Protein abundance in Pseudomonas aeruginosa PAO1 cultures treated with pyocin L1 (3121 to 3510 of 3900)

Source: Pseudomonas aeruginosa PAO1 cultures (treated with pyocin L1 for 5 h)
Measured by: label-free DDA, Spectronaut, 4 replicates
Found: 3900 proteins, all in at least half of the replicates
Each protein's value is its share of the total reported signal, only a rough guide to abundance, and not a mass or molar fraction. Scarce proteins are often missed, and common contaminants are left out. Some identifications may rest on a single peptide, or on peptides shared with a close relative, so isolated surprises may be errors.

3121. inh (Proteinase inhibitor): 16 ppm
3122. PA4396 (Probable two-component response regulator): 16 ppm
3123. PA3425 ((S)-ureidoglycine aminohydrolase cupin domain-containing protein): 16 ppm
3124. PA3414 (Secreted protein): 16 ppm
3125. PA2650 (Methyltransferase type 11 domain-containing protein): 16 ppm
3126. PA4915 (Probable chemotaxis transducer): 16 ppm
3127. tsi5 (Immune protein Tsi5): 16 ppm
3128. PA3761 (N-Acetyl-D-Glucosamine phosphotransferase system transporter): 16 ppm
3129. rubA1 (Rubredoxin-1): 16 ppm
3130. PA4873 (Probable heat-shock protein): 16 ppm
3131. PA1117 (Uncharacterized protein): 16 ppm
3132. amiR (Aliphatic amidase regulator): 16 ppm
3133. rpoH (RNA polymerase sigma factor RpoH): 16 ppm
3134. PA0134 (Guanine deaminase): 16 ppm
3135. PA5310 (PLD phosphodiesterase domain-containing protein): 16 ppm
3136. PA3956 (VOC domain-containing protein): 16 ppm
3137. PA2024 (Uncharacterized protein PA2024): 16 ppm
3138. PA3534 (Probable oxidoreductase): 16 ppm
3139. PA0233 (Probable transcriptional regulator): 16 ppm
3140. PA1437 (Probable two-component response regulator): 16 ppm
3141. PA0815 (Probable transcriptional regulator): 16 ppm
3142. PA2164 (Malto-oligosyltrehalose trehalohydrolase): 16 ppm
3143. azoR3 (FMN-dependent NADH:quinone oxidoreductase 3): 16 ppm
3144. PA1814 (Methyltransferase type 11 domain-containing protein): 16 ppm
3145. dsbB2 (Disulfide bond formation protein B 2): 16 ppm
3146. PA0989 (Secreted protein): 16 ppm
3147. xcpX (Type II secretion system protein K): 16 ppm
3148. catA (catechol 1,2-dioxygenase): 16 ppm
3149. hitB (Iron (III)-transport system permease HitB): 16 ppm
3150. pyoS5 (Pyocin S5): 16 ppm
3151. PA0851 (Tryptophan synthase beta chain-like PALP domain-containing protein): 16 ppm
3152. PA4141 (DUF5862 domain-containing protein): 16 ppm
3153. PA0841 (DegV domain-containing protein): 16 ppm
3154. PA2811 (Transport permease protein): 16 ppm
3155. PA1811 (Probable solute-binding protein): 16 ppm
3156. PA3740 (Bacteriophage N4 adsorption protein B): 16 ppm
3157. PA4405 (DUF721 domain-containing protein): 16 ppm
3158. PA0559 (NAD(P)/FAD-dependent oxidoreductase): 16 ppm
3159. PA4611 (DUF465 domain-containing protein): 16 ppm
3160. PA3755 (Nudix hydrolase domain-containing protein): 16 ppm
3161. PA1295 (YcgL domain-containing protein PA1295): 16 ppm
3162. PA1196 (Probable transcriptional regulator): 16 ppm
3163. PA1965 (Lipoprotein): 16 ppm
3164. PA1474 (Flagellar hook-length control protein-like C-terminal domain-containing protein): 16 ppm
3165. PA1057 (Na+/H+ antiporter subunit E): 15 ppm
3166. PA0816 (Probable transcriptional regulator): 15 ppm
3167. PA1400 (Probable pyruvate carboxylase): 15 ppm
3168. PA0545 (FAD-binding FR-type domain-containing protein): 15 ppm
3169. mttC (Secretion protein MttC): 15 ppm
3170. PA3683 (DUF72 domain-containing protein): 15 ppm
3171. PA3010 (PasA protein): 15 ppm
3172. PA2471 (Fumarylacetoacetase-like C-terminal domain-containing protein): 15 ppm
3173. PA2267 (Probable transcriptional regulator): 15 ppm
3174. PA2177 (histidine kinase): 15 ppm
3175. rimJ ([Ribosomal protein uS5]-alanine N-acetyltransferase): 15 ppm
3176. rpoZ (DNA-directed RNA polymerase subunit omega): 15 ppm
3177. potD (Putrescine/cadaverine-binding protein): 15 ppm
3178. PA0063 (Aminopeptidase): 15 ppm
3179. PA3488 (Tle cognate immunity protein 4 C-terminal domain-containing protein): 15 ppm
3180. queE (7-carboxy-7-deazaguanine synthase): 15 ppm
3181. PA1615 (Probable lipase): 15 ppm
3182. mmsR (MmsAB operon regulatory protein): 15 ppm
3183. PA3071 (DUF58 domain-containing protein): 15 ppm
3184. PA1492 (DUF1937 domain-containing protein): 15 ppm
3185. PA1653 (Probable transcriptional regulator): 15 ppm
3186. PA3518 (Haem-oxygenase-associated N-terminal helices domain-containing protein): 15 ppm
3187. PA0356 (HDOD domain-containing protein): 15 ppm
3188. antB (Anthranilate dioxygenase small subunit): 15 ppm
3189. PA1621 (Probable hydrolase): 15 ppm
3190. atuG (Short chain dehydrogenase involved in catabolism of citronellol): 15 ppm
3191. PA0618 (Probable bacteriophage protein): 15 ppm
3192. PA5314 ((S)-ureidoglycine aminohydrolase cupin domain-containing protein): 15 ppm
3193. narH (Respiratory nitrate reductase beta chain): 15 ppm
3194. PA0808 (Activator of Hsp90 ATPase homologue 1/2-like C-terminal domain-containing protein): 15 ppm
3195. PA4608 (Cyclic diguanosine monophosphate-binding protein PA4608): 15 ppm
3196. PA0799 (Probable helicase): 15 ppm
3197. xcpU (Type II secretion system protein H): 15 ppm
3198. PA0307 (DUF6436 domain-containing protein): 15 ppm
3199. PA4335 (Ribbon-helix-helix domain-containing protein): 15 ppm
3200. PA1410 (Probable periplasmic spermidine/putrescine-binding protein): 15 ppm, detected in 3 of 4
3201. PA4924 (LysM domain-containing protein): 15 ppm, detected in 3 of 4
3202. ohrR (OhrR): 15 ppm
3203. PA0295 (Probable periplasmic polyamine binding protein): 15 ppm
3204. PA0633 (Phage tail protein): 15 ppm
3205. PA3941 (HAD family hydrolase): 15 ppm
3206. PA3206 (histidine kinase): 15 ppm
3207. PA1026 (Transcription elongation factor GreAB): 15 ppm
3208. PA5370 (Probable major facilitator superfamily (MFS) transporter): 15 ppm
3209. phaD (Poly(3-hydroxyalkanoic acid) depolymerase): 15 ppm, detected in 3 of 4
3210. PA1957 (NadR/Ttd14 AAA domain-containing protein): 14 ppm
3211. pvdE (Pyoverdine biosynthesis protein PvdE): 14 ppm, detected in 2 of 4
3212. halS (Putative AHL lactonase): 14 ppm
3213. cat (Chloramphenicol acetyltransferase): 14 ppm
3214. PA1260 (Amino acid ABC transporter periplasmic binding protein): 14 ppm
3215. PA4523 (DUF1631 domain-containing protein): 14 ppm
3216. PA3291 (DUF3304 domain-containing protein): 14 ppm
3217. PA0181 (Probable transcriptional regulator): 14 ppm
3218. PA1676 (Transmembrane protein): 14 ppm
3219. clsA (Cardiolipin synthase A): 14 ppm
3220. PA4913 (Amino acid binding protein): 14 ppm
3221. PA3025 (Probable FAD-dependent glycerol-3-phosphate dehydrogenase): 14 ppm
3222. PA3094 (Probable transcriptional regulator): 14 ppm
3223. cysW (Sulfate transport protein CysW): 14 ppm
3224. PA4368 (RING-type E3 ubiquitin transferase): 14 ppm
3225. PA5423 (DUF3299 domain-containing protein): 14 ppm
3226. PA1688 (Uncharacterized protein): 14 ppm
3227. purU2 (Formyltetrahydrofolate deformylase): 14 ppm
3228. PA2123 (Probable transcriptional regulator): 14 ppm
3229. PA1753 (UspA domain-containing protein): 14 ppm
3230. phnX (Phosphonoacetaldehyde hydrolase): 14 ppm
3231. PA4219 (Uncharacterized protein PA4219): 14 ppm
3232. PA4165 (Probable transcriptional regulator): 14 ppm
3233. PA0310 (Fe2OG dioxygenase domain-containing protein): 14 ppm
3234. PA5530 (Probable MFS dicarboxylate transporter): 14 ppm
3235. bauD (Probable GABA permease): 14 ppm
3236. PA0640 (Probable bacteriophage protein): 14 ppm, detected in 3 of 4
3237. PA4716 (PhzF family phenazine biosynthesis protein): 14 ppm
3238. atuR (Repressor of atu genes): 14 ppm
3239. PA3890 (Probable permease of ABC transporter): 14 ppm
3240. PA3986 (Zinc ribbon domain-containing protein): 14 ppm
3241. PA2021 (DUF3203 family protein): 14 ppm
3242. PA0369 (Uncharacterized protein): 14 ppm
3243. kdpE (Two-component response regulator KdpE): 14 ppm
3244. PA2454 (Methyltransferase domain-containing protein): 14 ppm
3245. PA0817 (Probable ring-cleaving dioxygenase): 14 ppm
3246. PA4902 (Probable transcriptional regulator): 14 ppm
3247. PA5465 (CENP-V/GFA domain-containing protein): 14 ppm
3248. gph1 (Phosphoglycolate phosphatase 1): 14 ppm
3249. aprF (Alkaline protease secretion protein AprF): 14 ppm
3250. PA1570 (Probable transcriptional regulator): 14 ppm
3251. pmrB (Sensor protein kinase PmrB): 14 ppm
3252. PA1513 (Urate oxidase N-terminal domain-containing protein): 14 ppm
3253. PA1226 (Probable transcriptional regulator): 14 ppm
3254. PA5073 (UPF0158 protein PA5073): 14 ppm
3255. PA2477 (Probable thiol:disulfide interchange protein): 14 ppm
3256. PA4536 (MOSC domain-containing protein): 14 ppm
3257. lysP (Lysine-specific permease): 14 ppm
3258. PA3398 (Probable transcriptional regulator): 14 ppm
3259. atuA (Expressed protein with apparent function in citronellol catabolism): 14 ppm
3260. aotQ (Arginine/ornithine transport protein AotQ): 14 ppm
3261. PA3679 (Cytochrome P450): 13 ppm
3262. PA4338 (Acyltransferase 3 domain-containing protein): 13 ppm
3263. PA0248 (Probable transcriptional regulator): 13 ppm
3264. pvdP (PvdP): 13 ppm, detected in 2 of 4
3265. PA2844 (Winged helix-turn-helix domain-containing protein): 13 ppm
3266. PA2868 (Terminase): 13 ppm
3267. PA3413 (YebG family protein): 13 ppm
3268. mltB1 (Soluble and membrane-bound lytic transglycosylase): 13 ppm
3269. PA3498 (Probable oxidoreductase): 13 ppm
3270. PA1660 (Type VI secretion system baseplate subunit TssF): 13 ppm
3271. PA1405 (DNA 3'-5' helicase II): 13 ppm
3272. PA0062 (Lipoprotein): 13 ppm
3273. PA2958 (Aminotransferase class V domain-containing protein): 13 ppm
3274. PA2874 (DUF58 domain-containing protein): 13 ppm
3275. PA2817 (Dehydrogenase): 13 ppm
3276. PA2846 (Probable transcriptional regulator): 13 ppm
3277. PA0491 (Probable transcriptional regulator): 13 ppm
3278. cyaA (Adenylate cyclase): 13 ppm
3279. modC (Molybdenum import ATP-binding protein ModC): 13 ppm
3280. wspC (Probable biofilm formation methyltransferase WspC): 13 ppm
3281. PA4401 (Probable glutathione S-transferase): 13 ppm
3282. PA1021 (Probable enoyl-CoA hydratase/isomerase): 13 ppm
3283. PA0214 (Malonyl CoA-acyl carrier protein transacylase): 13 ppm, detected in 3 of 4
3284. PA3578 (Uncharacterized isomerase PA3578): 13 ppm
3285. PA3632 (UPF0033 domain-containing protein): 13 ppm
3286. PA0471 (Probable transmembrane sensor): 13 ppm
3287. PA5020 (Probable acyl-CoA dehydrogenase): 13 ppm
3288. PA5126 (Uncharacterized protein): 13 ppm
3289. PA0352 (Probable transporter): 13 ppm
3290. PA3018 (Uncharacterized protein): 13 ppm
3291. PA2006 (Probable major facilitator superfamily (MFS) transporter): 13 ppm
3292. PA0431 (Bifunctional (P)ppGpp synthetase/guanosine-3',5'-bis(Diphosphate) 3'-pyrophosphohydrolase): 13 ppm
3293. PA1661 (Type VI secretion system baseplate subunit TssG): 13 ppm
3294. PA1612 (ABC transporter substrate-binding protein): 13 ppm
3295. PA1731 (DUF403 domain-containing protein): 13 ppm
3296. PA3024 (Probable carbohydrate kinase): 13 ppm
3297. PA3230 (N-acetyltransferase): 13 ppm
3298. PA5082 (Probable binding protein component of ABC transporter): 13 ppm
3299. PA0377 (Transmembrane protein): 13 ppm
3300. PA1261 (Probable transcriptional regulator): 13 ppm
3301. PA2332 (Probable transcriptional regulator): 13 ppm
3302. oruR (Ornithine utilization regulator): 13 ppm
3303. PA0574 (Fido domain-containing protein): 13 ppm
3304. PA1870 (Phosphotransferase system, HPr-related protein): 13 ppm
3305. phnN (Ribose 1,5-bisphosphate phosphokinase PhnN): 13 ppm
3306. PA2482 (Probable cytochrome c): 13 ppm
3307. PA2316 (Probable transcriptional regulator): 13 ppm
3308. PA0667 (LysM domain-containing protein): 13 ppm
3309. dgkA (Diacylglycerol kinase): 13 ppm
3310. PA5081 (Nudix hydrolase domain-containing protein): 13 ppm, detected in 2 of 4
3311. PA0142 (8-oxoguanine deaminase): 13 ppm
3312. pqqC (Pyrroloquinoline-quinone synthase): 13 ppm
3313. PA2408 (Probable ATP-binding component of ABC transporter): 13 ppm
3314. PA1166 (Dienelactone hydrolase domain-containing protein): 13 ppm
3315. PA2591 (Probable transcriptional regulator): 13 ppm
3316. PA3933 (Probable choline transporter): 13 ppm
3317. popD (Translocator outer membrane protein PopD): 13 ppm
3318. PA2571 (histidine kinase): 13 ppm
3319. PA1594 (Thioesterase domain-containing protein): 13 ppm
3320. atuE (Isohexenylglutaconyl-CoA hydratase): 12 ppm
3321. PA2005 (Probable transcriptional regulator): 12 ppm
3322. fapF (Functional amyloid transporter FapF): 12 ppm
3323. dsbD2 (Thiol:disulfide interchange protein DsbD 2): 12 ppm
3324. PA2747 (DUF3509 domain-containing protein): 12 ppm
3325. PA2632 (Histone acetyltransferase HPA2): 12 ppm
3326. arsC (ArsC protein): 12 ppm
3327. PA2033 (FAD-binding FR-type domain-containing protein): 12 ppm
3328. PA3504 (Probable aldehyde dehydrogenase): 12 ppm
3329. PA0598 (J domain-containing protein): 12 ppm
3330. PA2706 (CENP-V/GFA domain-containing protein): 12 ppm
3331. PA4347 (Beta-lactamase-related domain-containing protein): 12 ppm
3332. PA0821 (DUF3396 domain-containing protein): 12 ppm
3333. PA2280 (NADPH-dependent FMN reductase-like domain-containing protein): 12 ppm
3334. PA0163 (Probable transcriptional regulator): 12 ppm
3335. PA3865 (Probable amino acid binding protein): 12 ppm
3336. PA0864 (Probable transcriptional regulator): 12 ppm
3337. PA5510 (Probable transporter): 12 ppm
3338. nhaP2 (K(+)/H(+) antiporter NhaP2): 12 ppm
3339. PA1227 (Aminoglycoside phosphotransferase domain-containing protein): 12 ppm
3340. PA2100 (Probable transcriptional regulator): 12 ppm
3341. PA4375 (Probable Resistance-Nodulation-Cell Division (RND) efflux transporter): 12 ppm
3342. PA0145 (Nucleoside 2-deoxyribosyltransferase): 12 ppm, detected in 3 of 4
3343. PA3963 (Probable transporter): 12 ppm
3344. PA4589 (Probable outer membrane protein): 12 ppm
3345. yfiR (Negative regulator YfiR): 12 ppm
3346. PA3070 (MoxR family ATPase): 12 ppm
3347. eta (Exotoxin A): 12 ppm
3348. PA1835 (DUF4442 domain-containing protein): 12 ppm
3349. PA2180 (Iron-containing redox enzyme family protein): 12 ppm
3350. opdH (Cis-aconitate porin OpdH): 12 ppm
3351. PA1336 (histidine kinase): 12 ppm
3352. PA3839 (Probable sodium:sulfate symporter): 12 ppm
3353. PA3196 (Uncharacterized protein): 12 ppm
3354. PA2681 (Probable transcriptional regulator): 12 ppm
3355. cobD (Cobalamin biosynthesis protein CobD): 12 ppm
3356. PA0012 (PilZ domain-containing protein): 12 ppm, detected in 3 of 4
3357. PA3271 (histidine kinase): 12 ppm
3358. tsi6 (Immune protein Tsi6): 12 ppm
3359. PA3458 (Probable transcriptional regulator): 12 ppm
3360. PA3778 (Probable transcriptional regulator): 12 ppm
3361. PA3015 (F0F1-type ATP synthase subunit beta): 12 ppm
3362. fkl (Probable FKBP-type 25 kDa peptidyl-prolyl cis-trans isomerase): 12 ppm
3363. PA2411 (Probable thioesterase): 12 ppm
3364. PA3594 (Probable transcriptional regulator): 12 ppm
3365. PA2412 (MbtH-like domain-containing protein): 12 ppm, detected in 2 of 4
3366. PA3235 (DUF485 domain-containing protein): 12 ppm
3367. PA0544 (Calcineurin-like phosphoesterase domain-containing protein): 12 ppm
3368. PA0860 (Probable ATP-binding/permease fusion ABC transporter): 12 ppm
3369. PA4929 (GGDEF domain-containing protein): 12 ppm
3370. dusC (tRNA-dihydrouridine(16) synthase): 12 ppm
3371. PA1374 (HTH hxlR-type domain-containing protein): 12 ppm
3372. PA3523 (Probable Resistance-Nodulation-Cell Division (RND) efflux membrane fusion protein): 12 ppm, detected in 3 of 4
3373. PA4791 (DUF4136 domain-containing protein): 12 ppm
3374. PA1628 (Probable 3-hydroxyacyl-CoA dehydrogenase): 12 ppm
3375. PA4794 (N-acetyltransferase domain-containing protein): 12 ppm
3376. PA2719 (D-lactate dehydratase): 12 ppm
3377. mexC (Resistance-Nodulation-Cell Division (RND) multidrug efflux membrane fusion protein MexC): 12 ppm
3378. PA3776 (Probable transcriptional regulator): 11 ppm
3379. PA4594 (Probable ATP-binding component of ABC transporter): 11 ppm
3380. PA1328 (Probable transcriptional regulator): 11 ppm
3381. PA5432 (Probable acetyltransferase): 11 ppm
3382. PA3322 (HTH merR-type domain-containing protein): 11 ppm
3383. PA5029 (Probable transcriptional regulator): 11 ppm
3384. PA0217 (Probable transcriptional regulator): 11 ppm
3385. PA2035 (Probable decarboxylase): 11 ppm
3386. sbp (Sulfate-binding protein): 11 ppm
3387. PA5273 (Transmembrane protein): 11 ppm, detected in 3 of 4
3388. PA0565 (Carboxymuconolactone decarboxylase-like domain-containing protein): 11 ppm
3389. PA2281 (Probable transcriptional regulator): 11 ppm
3390. PA2372 (Uncharacterized protein): 11 ppm
3391. PA0813 (Aminotransferase class V domain-containing protein): 11 ppm
3392. ccmA (Cytochrome c biogenesis ATP-binding export protein CcmA): 11 ppm
3393. PA4048 (TIGR02281 family clan AA aspartic protease): 11 ppm
3394. dhcR (DhcR, transcriptional regulator): 11 ppm
3395. PA1139 (SCP domain-containing protein): 11 ppm
3396. atsA (Arylsulfatase): 11 ppm
3397. PA0042 (Lipoprotein): 11 ppm
3398. PA2206 (Probable transcriptional regulator): 11 ppm
3399. PA4707 (Probable permease of ABC transporter): 11 ppm
3400. PA4784 (Probable transcriptional regulator): 11 ppm
3401. PA3215 (Probable transcriptional regulator): 11 ppm
3402. ubiU (Ubiquinone biosynthesis protein UbiU): 11 ppm, detected in 3 of 4
3403. PA3400 (ABC-2 type transporter transmembrane domain-containing protein): 11 ppm
3404. nirL (Siroheme decarboxylase NirL subunit): 11 ppm
3405. PA0227 (3-oxoadipate CoA-transferase): 11 ppm, detected in 3 of 4
3406. PA5524 (Probable short-chain dehydrogenase): 11 ppm
3407. PA3506 (Probable decarboxylase): 11 ppm
3408. PA3599 (Probable transcriptional regulator): 11 ppm
3409. PA1404 (Uncharacterized protein): 11 ppm
3410. PA1934 (DUF4354 family protein): 11 ppm
3411. PA2079 (Probable amino acid permease): 11 ppm
3412. PA0528 (Probable transcriptional regulator): 11 ppm
3413. PA3668 (Fe-S metabolism associated domain-containing protein): 11 ppm
3414. PA2106 (Alanyl-transfer RNA synthetases family profile domain-containing protein): 11 ppm
3415. ampG (AmpG): 11 ppm
3416. cobQ (Cobyric acid synthase): 11 ppm
3417. rnhB (Ribonuclease HII): 11 ppm
3418. PA3854 (UPF0213 protein PA3854): 11 ppm
3419. dnaE2 (Error-prone DNA polymerase): 11 ppm, detected in 3 of 4
3420. PA3132 (Probable hydrolase): 11 ppm
3421. PA4030 (Zinc-dependent peptidase): 11 ppm
3422. morB (Morphinone reductase): 11 ppm
3423. PA1052 (Glycerate kinase): 11 ppm
3424. PA2480 (histidine kinase): 11 ppm, detected in 3 of 4
3425. PA3343 (diguanylate cyclase): 11 ppm
3426. rcsF (Putative S-adenosylmethionine-dependent methyltransferase RcsF): 11 ppm
3427. PA4332 (diguanylate cyclase): 11 ppm
3428. PA4909 (High-affinity branched-chain amino acid transport ATP-binding protein): 11 ppm
3429. PA3711 (Probable transcriptional regulator): 11 ppm
3430. PA0641 (Probable bacteriophage protein): 11 ppm
3431. PA2285 (Peptidase M48, Ste24p): 11 ppm
3432. phuR (Heme/hemoglobin uptake outer membrane receptor PhuR): 11 ppm
3433. pbpG (D-alanyl-D-alanine endopeptidase): 11 ppm
3434. PA2261 (Probable 2-ketogluconate kinase): 11 ppm
3435. PA5145 (FAD dependent oxidoreductase domain-containing protein): 11 ppm
3436. arnD (Probable 4-deoxy-4-formamido-L-arabinose-phosphoundecaprenol deformylase ArnD): 11 ppm
3437. PA1223 (Probable transcriptional regulator): 11 ppm
3438. PA0110 (SURF1-like protein): 10 ppm
3439. PA5158 (Probable outer membrane protein): 10 ppm
3440. PA1438 (Sensor protein): 10 ppm
3441. PA0144 (Nucleoside 2-deoxyribosyltransferase): 10 ppm
3442. PA0333 (NAD-dependent epimerase/dehydratase domain-containing protein): 10 ppm
3443. PA2694 (Probable thioredoxin): 10 ppm
3444. PA2289 (TonB-dependent receptor): 10 ppm
3445. PA5382 (Probable transcriptional regulator): 10 ppm
3446. napB (Periplasmic nitrate reductase, electron transfer subunit): 10 ppm
3447. PA1018 (3-alpha,7-alpha, 12-alpha-trihydroxy-5-beta-cholest-24-enoyl-CoA hydratase): 10 ppm, detected in 3 of 4
3448. copS (Sensor protein): 10 ppm
3449. PA5101 (Phosphate ABC transporter substrate-binding protein): 10 ppm
3450. PA1921 (Methyltransferase domain-containing protein): 10 ppm
3451. PA3260 (Probable transcriptional regulator): 10 ppm
3452. PA0915 (DUF1456 family protein): 10 ppm
3453. PA2921 (Probable transcriptional regulator): 10 ppm
3454. PA3354 (DUF2064 domain-containing protein): 10 ppm
3455. fosA (Glutathione transferase FosA): 10 ppm
3456. PA2543 (Translocation and assembly module subunit TamA): 10 ppm
3457. cbiD (Cobalt-precorrin-5B C(1)-methyltransferase): 10 ppm
3458. PA3559 (UDP-glucose 6-dehydrogenase): 10 ppm
3459. cobP (Bifunctional adenosylcobalamin biosynthesis protein CobP): 10 ppm
3460. PA2043 (Pseudouridine synthase RsuA/RluA-like domain-containing protein): 10 ppm
3461. bfiS (histidine kinase): 10 ppm
3462. PA4021 (Probable transcriptional regulator): 9.9 ppm
3463. PA4062 (Uncharacterized protein): 9.9 ppm
3464. PA2274 (Uncharacterized protein): 9.9 ppm, detected in 3 of 4
3465. PA4591 (RND efflux pump membrane fusion protein barrel-sandwich domain-containing protein): 9.9 ppm
3466. PA0834 (Phospholipid/glycerol acyltransferase domain-containing protein): 9.9 ppm
3467. glmR (GlmR transcriptional regulator): 9.9 ppm
3468. pelE (PelE): 9.9 ppm
3469. PA5393 (FAD-dependent oxidoreductase): 9.9 ppm
3470. PA5026 (DUF4442 domain-containing protein): 9.9 ppm
3471. ccmB (Heme exporter protein B): 9.9 ppm
3472. fdnI (Nitrate-inducible formate dehydrogenase, gamma subunit): 9.8 ppm, detected in 3 of 4
3473. PA4573 (Cation transporter): 9.8 ppm, detected in 3 of 4
3474. PA2794 (Pseudaminidase): 9.8 ppm
3475. PA1067 (Probable transcriptional regulator): 9.8 ppm
3476. PA3718 (Probable major facilitator superfamily (MFS) transporter): 9.8 ppm, detected in 3 of 4
3477. wzx (O-antigen translocase): 9.7 ppm, detected in 2 of 4
3478. PA3091 (Chromosome partitioning protein ParA): 9.7 ppm
3479. PA5123 (DUF4124 domain-containing protein): 9.7 ppm
3480. PA0358 (Phospholipid/glycerol acyltransferase domain-containing protein): 9.6 ppm, detected in 2 of 4
3481. PA2814 (Transglutaminase-like domain-containing protein): 9.6 ppm
3482. PA3157 (Probable acetyltransferase): 9.6 ppm, detected in 3 of 4
3483. PA2497 (Probable transcriptional regulator): 9.6 ppm
3484. catR (Transcriptional regulator CatR): 9.6 ppm
3485. PA0150 (Probable transmembrane sensor): 9.6 ppm, detected in 3 of 4
3486. PA3009 (ABC transporter ATP-binding protein): 9.6 ppm
3487. PA4152 (Probable hydrolase): 9.5 ppm
3488. wzm (Transport permease protein): 9.5 ppm, detected in 3 of 4
3489. PA2276 (Probable transcriptional regulator): 9.5 ppm
3490. PA2063 (T6SS Phospholipase effector Tle1-like catalytic domain-containing protein): 9.5 ppm
3491. PA2917 (Probable transcriptional regulator): 9.5 ppm
3492. PA3035 (Probable glutathione S-transferase): 9.5 ppm
3493. PA4354 (HTH arsR-type domain-containing protein): 9.5 ppm
3494. bauB (Beta-alanine degradation protein BauB): 9.5 ppm
3495. PA1839 (Probable RNA methyltransferase PA1839): 9.4 ppm
3496. ampR (HTH-type transcriptional activator AmpR): 9.4 ppm
3497. PA1484 (Probable transcriptional regulator): 9.4 ppm
3498. PA0575 (Bifunctional diguanylate cyclase/phosphodiesterase): 9.4 ppm
3499. PA5222 (DUF4442 domain-containing protein): 9.4 ppm
3500. flhA (Flagellar biosynthesis protein FlhA): 9.3 ppm
3501. PA3606 (tRNA-uridine aminocarboxypropyltransferase): 9.3 ppm
3502. PA5157 (Probable transcriptional regulator): 9.3 ppm
3503. codB (Cytosine permease): 9.3 ppm
3504. PA3825 (cyclic-guanylate-specific phosphodiesterase): 9.3 ppm
3505. PA1466 (Glutathione S-transferase): 9.3 ppm
3506. PA1991 (Probable iron-containing alcohol dehydrogenase): 9.3 ppm
3507. PA5083 (RidA family protein): 9.2 ppm, detected in 2 of 4
3508. PA1897 (Fatty acid hydroxylase domain-containing protein): 9.2 ppm
3509. PA2680 (Probable quinone oxidoreductase): 9.2 ppm
3510. PA4713 (DUF4345 domain-containing protein): 9.2 ppm